rtn4b (Reticulon) in Danio rerio [Q4G5V0]

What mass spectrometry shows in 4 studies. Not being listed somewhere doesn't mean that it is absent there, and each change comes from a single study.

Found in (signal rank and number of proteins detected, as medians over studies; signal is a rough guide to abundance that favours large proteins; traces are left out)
gastrointestinal tract [#600 of 1700 (1 study)]
PAC2 cells [#1800 of 6400 (1 study)]
larva [#2300 of 6000 (1 study)]
larval trunk [#2700 of 5700 (1 study)]

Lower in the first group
day 28 (late stationary phase) vs day 4 (early exponential phase), in zebrafish PAC2 embryonic cell line cultured cells: 1.6-fold (n=3)
day 18 (early stationary phase) vs day 7 (mid-exponential phase), in zebrafish PAC2 embryonic cell line cultured cells: 1.7-fold (n=3)